# Fjoh_3232 (UspA domain protein) in Flavobacterium johnsoniae

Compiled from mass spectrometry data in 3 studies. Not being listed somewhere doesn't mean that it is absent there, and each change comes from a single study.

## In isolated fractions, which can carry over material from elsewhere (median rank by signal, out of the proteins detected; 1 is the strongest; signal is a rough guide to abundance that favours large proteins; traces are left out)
cultured cells, outer membrane  rank 60 of 1800 (1 study)
cultured cells, membranes  rank 310 of 1700 (2 studies, 110 to 510)
cultured cells, soluble fraction  rank 410 of 2400 (1 study)